## A0A3Q7H1L7 – adenine phosphoribosyltransferase in Solanum lycopersicum

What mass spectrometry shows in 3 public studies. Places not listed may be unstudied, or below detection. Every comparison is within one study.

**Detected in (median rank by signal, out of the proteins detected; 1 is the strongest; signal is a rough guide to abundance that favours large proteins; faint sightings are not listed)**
- stamen — rank 210 of 2100 (1 study)
- leaf — rank 810 of 2100 (1 study)

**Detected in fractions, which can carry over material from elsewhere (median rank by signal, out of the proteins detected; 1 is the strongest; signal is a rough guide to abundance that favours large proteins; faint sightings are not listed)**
- phloem exudate — rank 230 of 1900 (1 study)